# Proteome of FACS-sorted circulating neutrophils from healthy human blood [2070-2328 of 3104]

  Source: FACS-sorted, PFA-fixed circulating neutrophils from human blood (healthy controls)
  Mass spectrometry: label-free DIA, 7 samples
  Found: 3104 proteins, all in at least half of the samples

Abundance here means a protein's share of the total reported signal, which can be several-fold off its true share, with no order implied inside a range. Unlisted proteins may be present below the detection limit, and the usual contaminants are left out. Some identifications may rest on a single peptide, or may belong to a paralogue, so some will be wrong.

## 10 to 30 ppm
Dolichyl-phosphate beta-glucosyltransferase (ALG5); Apolipoprotein C-II (APOC2); Rho GTPase-activating protein 15 (ARHGAP15); Coiled-coil domain-containing protein 93 (CCDC93); HLA class II histocompatibility antigen gamma chain (CD74); Cytochrome c oxidase subunit 6A1, mitochondrial (COX6A1); Oxygen-dependent coproporphyrinogen-III oxidase, mitochondrial (CPOX); Casein kinase II subunit beta (CSNK2B); Cystatin-C (CST3); Cytohesin-4 (CYTH4); Dual specificity protein phosphatase 23 (DUSP23); Eukaryotic translation initiation factor 3 subunit E (EIF3E); Friend leukemia integration 1 transcription factor (FLI1); Polypeptide N-acetylgalactosaminyltransferase 2 (GALNT2); GPI-anchor transamidase component GPAA1 (GPAA1); Intersectin-1 (ITSN1); Leptin receptor gene-related protein (LEPROT); Leucine-rich PPR motif-containing protein, mitochondrial (LRPPRC); Leucine-rich repeat-containing protein 47 (LRRC47); Leucine-rich repeat flightless-interacting protein 2 (LRRFIP2); Lysophospholipase-like protein 1 (LYPLAL1); MAP kinase-activated protein kinase 2 (MAPKAPK2).
Nuclear cap-binding protein subunit 1 (NCBP1); NADH dehydrogenase [ubiquinone] 1 alpha subcomplex subunit 7 (NDUFA7); Ubiquitin-like protein NEDD8 (NEDD8); Transcription factor NF-E2 45 kDa subunit (NFE2); Nucleoporin NUP188 (NUP188); Phosphofurin acidic cluster sorting protein 1 (PACS1); GPI-anchor transamidase component PIGU (PIGU); Phosphoinositide 3-kinase adapter protein 1 (PIK3AP1); Phosphatidylinositol 4,5-bisphosphate 3-kinase catalytic subunit gamma isoform (PIK3CG); Phospholipase A-2-activating protein (PLAA); Polymerase delta-interacting protein 3 (POLDIP3); cAMP-dependent protein kinase type I-alpha regulatory subunit (PRKAR1A); U4/U6 small nuclear ribonucleoprotein Prp3 (PRPF3); protein-tyrosine-phosphatase (PTPN22); Ras GTPase-activating protein 2 (RASA2); Ras and Rab interactor 3 (RIN3); E3 ubiquitin-protein ligase BRE1A (RNF20); Large ribosomal subunit protein eL36 (RPL36); Small ribosomal subunit protein uS19 (RPS15); Spliceosome associated factor 3, U4/U6 recycling protein (SART3); Serpin H1 (SERPINH1); SWI/SNF-related matrix-associated actin-dependent regulator of chromatin subfamily A member 2 (SMARCA2).
Sorting nexin-18 (SNX18); Nuclear autoantigen Sp-100 (SP100); SPRY domain-containing protein 4 (SPRYD4); Serine palmitoyltransferase 1 (SPTLC1); Serine palmitoyltransferase 2 (SPTLC2); Serine/threonine-protein kinase 11-interacting protein (STK11IP); Syntaxin-5 (STX5); THO complex subunit 6 (THOC6); Prosalusin (TOR2A); Utrophin (UTRN); Vascular endothelial zinc finger 1 (VEZF1).

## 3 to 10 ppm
Aladin (AAAS); ATP-binding cassette sub-family D member 3 (ABCD3); Alpha/beta hydrolase domain-containing protein 17B (ABHD17B); Peroxisomal acyl-coenzyme A oxidase 3 (ACOX3); Malonate--CoA ligase ACSF3, mitochondrial (ACSF3); Long-chain-fatty-acid--CoA ligase 5 (ACSL5); Delta-aminolevulinic acid dehydratase (ALAD); Chitobiosyldiphosphodolichol beta-mannosyltransferase (ALG1); Brefeldin A-inhibited guanine nucleotide-exchange protein 2 (ARFGEF2); Rho GTPase-activating protein 27 (ARHGAP27); Set1/Ash2 histone methyltransferase complex subunit ASH2 (ASH2L); Tyrosine-protein kinase BAZ1B (BAZ1B); Branched-chain-amino-acid aminotransferase, mitochondrial (BCAT2).
Bcl-2-like protein 13 (BCL2L13); Bcl-2-associated transcription factor 1 (BCLAF1); Biliverdin reductase A (BLVRA); Cytoplasmic tyrosine-protein kinase BMX (BMX); 3'(2'),5'-bisphosphate nucleotidase 1 (BPNT1); Protein BUD31 homolog (BUD31); C3a anaphylatoxin chemotactic receptor (C3AR1); Cell adhesion molecule 1 (CADM1); Calumenin (CALU); Cell adhesion molecule CEACAM3 (CEACAM3); Complement factor I (CFI); Tetranectin (CLEC3B); C-Maf-inducing protein (CMIP).
Bifunctional coenzyme A synthase (COASY); COMM domain-containing protein 2 (COMMD2); COMM domain-containing protein 9 (COMMD9); Coatomer subunit epsilon (COPE); Cleavage and polyadenylation specificity factor subunit 1 (CPSF1); Cleavage and polyadenylation specificity factor subunit 3 (CPSF3); Cytokine receptor-like factor 3 (CRLF3); Granulocyte-macrophage colony-stimulating factor receptor subunit alpha (CSF2RA); Cleavage stimulation factor subunit 1 (CSTF1); Cleavage stimulation factor subunit 3 (CSTF3); Cullin-4A (CUL4A); CWF19-like protein 1 (CWF19L1); Cytochrome P450 20A1 (CYP20A1).
DENN domain-containing protein 10 (DENND10); DENN domain-containing protein 4B (DENND4B); Dynamin-binding protein (DNMBP); Protein DOP1B (DOP1B); Dolichol-phosphate mannosyltransferase subunit 3 (DPM3); Eukaryotic translation initiation factor 2 subunit 2 (EIF2S2); Eukaryotic translation initiation factor 3 subunit D (EIF3D); Eukaryotic translation initiation factor 3 subunit K (EIF3K); Eukaryotic translation initiation factor 3 subunit M (EIF3M); Echinoderm microtubule-associated protein-like 4 (EML4); Bifunctional glutamate/proline--tRNA ligase (EPRS1); Exocyst complex component 3 (EXOC3); Exocyst complex component 4 (EXOC4).
Exocyst complex component 5 (EXOC5); FAS-associated factor 2 (FAF2); High affinity immunoglobulin gamma Fc receptor I (FCGR1A); Four and a half LIM domains protein 1 (FHL1); Peptidyl-prolyl cis-trans isomerase FKBP5 (FKBP5); Protein FRG1 (FRG1); Galactokinase (GALK1); Glutamine amidotransferase-like class 1 domain-containing protein 1 (GATD1); Glutaryl-CoA dehydrogenase, mitochondrial (GCDH); Stalled ribosome sensor GCN1 (GCN1); Glycerophosphodiester phosphodiesterase 1 (GDE1); GTPase IMAP family member 4 (GIMAP4); Golgi apparatus protein 1 (GLG1).
Mannose-1-phosphate guanylyltransferase catalytic subunit beta (GMPPB); Vesicle transport protein GOT1B (GOLT1B); Glutathione peroxidase 1 (GPX1); GRIP1-associated protein 1 (GRIPAP1); Very-long-chain (3R)-3-hydroxyacyl-CoA dehydratase 3 (HACD3); 3-hydroxyisobutyryl-CoA hydrolase, mitochondrial (HIBCH); Adenosine 5'-monophosphoramidase HINT3 (HINT3); Hexokinase-2 (HK2); Intercellular adhesion molecule 1 (ICAM1); Isocitrate dehydrogenase [NAD] subunit beta, mitochondrial (IDH3B); Insulin-like growth factor-binding protein 4 (IGFBP4); NF-kappa-B essential modulator (IKBKG); Interleukin-18 receptor 1 (IL18R1).
Interferon-stimulated gene 20 kDa protein (ISG20); Protein jagunal homolog 1 (JAGN1); Jupiter microtubule associated homolog 1 (JPT1); Lysine-specific histone demethylase 1A (KDM1A); Glutathione S-transferase LANCL1 (LANCL1); Hormone-sensitive lipase (LIPE); Serine/threonine-protein kinase LMTK2 (LMTK2); Lipopolysaccharide-responsive and beige-like anchor protein (LRBA); Protein max (MAX); Methylcrotonoyl-CoA carboxylase subunit alpha, mitochondrial (MCCC1); Pyrin (MEFV); Lysosomal dipeptide transporter MFSD1 (MFSD1); Melanoma inhibitory activity protein 2 (MIA2).
Protein MIX23 (MIX23); Multimerin-1 (MMRN1); DNA mismatch repair protein Msh2 (MSH2); S-methyl-5'-thioadenosine phosphorylase (MTAP); Max dimerization protein 1 (MXD1); Nucleosome assembly protein 1-like 1 (NAP1L1); NBAS subunit of NRZ tethering complex (NBAS); Nuclear receptor coactivator 5 (NCOA5); Protein NDRG1 (NDRG1); NADH dehydrogenase [ubiquinone] 1 alpha subcomplex subunit 12 (NDUFA12); NADH dehydrogenase [ubiquinone] 1 alpha subcomplex subunit 5 (NDUFA5); NFU1 iron-sulfur cluster scaffold homolog, mitochondrial (NFU1); Nuclear transcription factor Y subunit gamma (NFYC).
NHL repeat-containing protein 3 (NHLRC3); Ninjurin-1 (NINJ1); Nipped-B-like protein (NIPBL); Protein NipSnap homolog 1 (NIPSNAP1); Protein NipSnap homolog 2 (NIPSNAP2); Deaminated glutathione amidase (NIT1); ADP-sugar pyrophosphatase (NUDT5); Nucleoporin Nup37 (NUP37); Nucleoporin Nup43 (NUP43); Nuclear RNA export factor 1 (NXF1); Choline-phosphate cytidylyltransferase A (PCYT1A); PHD finger-like domain-containing protein 5A (PHF5A); Membrane-associated phosphatidylinositol transfer protein 1 (PITPNM1).
1-phosphatidylinositol 4,5-bisphosphate phosphodiesterase delta-1 (PLCD1); Procollagen-lysine,2-oxoglutarate 5-dioxygenase 1 (PLOD1); Plastin-1 (PLS1); Inositol hexakisphosphate and diphosphoinositol-pentakisphosphate kinase 2 (PPIP5K2); Protein phosphatase 1 regulatory subunit 12A (PPP1R12A); Serine/threonine-protein phosphatase 2B catalytic subunit beta isoform (PPP3CB); Serine/threonine-protein phosphatase 6 catalytic subunit (PPP6C); Serine/threonine-protein phosphatase 6 regulatory subunit 1 (PPP6R1); 5'-AMP-activated protein kinase subunit gamma-1 (PRKAG1); U4/U6 small nuclear ribonucleoprotein Prp31 (PRPF31); PH and SEC7 domain-containing protein 4 (PSD4); Proteasome subunit alpha type-3 (PSMA3); Proteasome subunit alpha type-6 (PSMA6).
26S proteasome regulatory subunit 4 (PSMC1); 26S proteasome regulatory subunit 7 (PSMC2); 26S proteasome non-ATPase regulatory subunit 1 (PSMD1); 26S proteasome non-ATPase regulatory subunit 2 (PSMD2); Proteasome activator complex subunit 2 (PSME2); Proteasome activator complex subunit 3 (PSME3); Glutaminyl-peptide cyclotransferase-like protein (QPCTL); Ral GTPase-activating protein subunit alpha-2 (RALGAPA2); Rap1 GTPase-activating protein 2 (RAP1GAP2); RAS guanyl-releasing protein 4 (RASGRP4); RNA-binding protein 3 (RBM3); Recombining binding protein suppressor of hairless (RBPJ); REST corepressor 1 (RCOR1).
E3 ubiquitin-protein ligase RNF123 (RNF123); E3 ubiquitin-protein ligase RNF13 (RNF13); Aminopeptidase B (RNPEP); Replication protein A 32 kDa subunit (RPA2); Large ribosomal subunit protein uL22 (RPL17); Large ribosomal subunit protein eL34 (RPL34); Small ribosomal subunit protein eS17 (RPS17); S-arrestin (SAG); Deoxynucleoside triphosphate triphosphohydrolase SAMHD1 (SAMHD1); Small COPII coat GTPase SAR1B (SAR1B); Signal peptidase complex catalytic subunit SEC11C (SEC11C); Protein transport protein Sec16A (SEC16A); Protein transport protein Sec24C (SEC24C).
Semaphorin-4B (SEMA4B); Serine incorporator 1 (SERINC1); Endophilin-B2 (SH3GLB2); Serine hydroxymethyltransferase, mitochondrial (SHMT2); Sialic acid-binding Ig-like lectin 14 (SIGLEC14); Paired amphipathic helix protein Sin3a (SIN3A); NAD-dependent protein deacetylase sirtuin-2 (SIRT2); Solute carrier family 12 member 9 (SLC12A9); Electrogenic aspartate/glutamate antiporter SLC25A12, mitochondrial (SLC25A12); Electrogenic aspartate/glutamate antiporter SLC25A13, mitochondrial (SLC25A13); SLC35A4 upstream open reading frame protein (SLC35A4); SWI/SNF-related matrix-associated actin-dependent regulator of chromatin subfamily D member 3 (SMARCD3); SNARE-associated protein Snapin (SNAPIN).
SNW domain-containing protein 1 (SNW1); Sorting nexin-11 (SNX11); Protein SON (SON); Signal recognition particle subunit SRP68 (SRP68); Signal recognition particle subunit SRP72 (SRP72); Serine/arginine-rich splicing factor 11 (SRSF11); Signal transducing adapter molecule 1 (STAM); Transcription elongation factor SPT5 (SUPT5H); Small VCP/p97-interacting protein (SVIP); Tax1-binding protein 1 (TAX1BP1); TBC1 domain family member 10B (TBC1D10B); THO complex subunit 1 (THOC1); Transmembrane channel-like protein 6 (TMC6).
Transmembrane protein 11, mitochondrial (TMEM11); Mitochondrial import receptor subunit TOM70 (TOMM70); Torsin-1B (TOR1B); Translocating chain-associated membrane protein 1 (TRAM1); Trafficking protein particle complex subunit 3 (TRAPPC3); E3 ubiquitin-protein ligase TRIP12 (TRIP12); Tubulin beta-2A chain (TUBB2A); U2 snRNP-associated SURP motif-containing protein (U2SURP); Ubiquitin-conjugating enzyme E2 J1 (UBE2J1); Ubiquitin recognition factor in ER-associated degradation protein 1 (UFD1); Ceramide glucosyltransferase (UGCG); Cytochrome b-c1 complex subunit 10 (UQCR11); Cytochrome b-c1 complex subunit 8 (UQCRQ).
Ubiquitin carboxyl-terminal hydrolase 3 (USP3); Intermembrane lipid transfer protein VPS13A (VPS13A); Vacuolar protein sorting-associated protein 28 homolog (VPS28); Vacuolar protein sorting-associated protein 45 (VPS45); Vacuolar protein sorting-associated protein 51 homolog (VPS51); DNA repair protein XRCC1 (XRCC1); Y-box-binding protein 3 (YBX3); Protein YIPF3 (YIPF3); YLP motif-containing protein 1 (YLPM1).